## IL21R (Interleukin-21 receptor), Homo sapiens

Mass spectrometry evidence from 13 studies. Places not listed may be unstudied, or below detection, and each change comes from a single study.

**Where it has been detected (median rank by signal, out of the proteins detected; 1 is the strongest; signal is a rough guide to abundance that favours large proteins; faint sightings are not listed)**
* iPSC-derived macrophages	#3800 of 9100 (1 study)
* CD4+ T cells	#3500 of 7700 (1 study)
* RC-K8 cells	#4000 of 7800 (1 study)
* OCI-Ly1 cells	#4700 of 7900 (1 study)
* Ramos cells	#4500 of 6800 (1 study)
* HMy2.C1R cells	#5200 of 7700 (1 study)

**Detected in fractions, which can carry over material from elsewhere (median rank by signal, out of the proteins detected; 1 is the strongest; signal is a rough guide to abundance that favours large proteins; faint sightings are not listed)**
* BJAB cells, cell surface	#210 of 940 (1 study)
* SEM cells, cell surface	#490 of 2400 (1 study)
* ARH-77 cells, cell surface	#620 of 2500 (1 study)
* TOM-1 cells, cell surface	#620 of 2300 (1 study)

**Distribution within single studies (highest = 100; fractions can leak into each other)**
* SEM cells cell surface 100, TOM-1 cells cell surface 90, SUP-B15 cells cell surface 25, KOPN-8 cells cell surface 18, down to BV-173 cells cell surface 7
* Kasumi-10 cells 100, COG-LL-356h cells 87, CCRF-SB cells 83, SEM cells 81, down to A3 cells 19

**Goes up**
* 3 µM Compound X (18 h) vs DMSO vehicle [primary human intrahepatic cholangiocytes grown in culture]: 2.4× (n=3)
* 1000 nM PTN vs untreated [human iPSC-derived microglia-like cells]: 1.8× (n=4)
* EZH2 inhibitor vs DMSO [human OCI-Ly8 diffuse large B cell lymphoma cells]: 2.7× (n=4)
* DOT1L inhibitor plus EZH2 inhibitor vs DMSO [human OCI-Ly8 diffuse large B cell lymphoma cells]: 1.8× (n=4)

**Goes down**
* EBV infection (2 days) vs uninfected [primary B cells isolated from human peripheral blood and cultured]: 1.7× (n=3)
* LPS (6 h) vs unstimulated [human iPSC-derived macrophages (KOLF2 line) differentiated in culture]: 4.6× (n=3)
* LPS (24 h) vs unstimulated [human iPSC-derived macrophages (KOLF2 line) differentiated in culture]: 3.4× (n=3)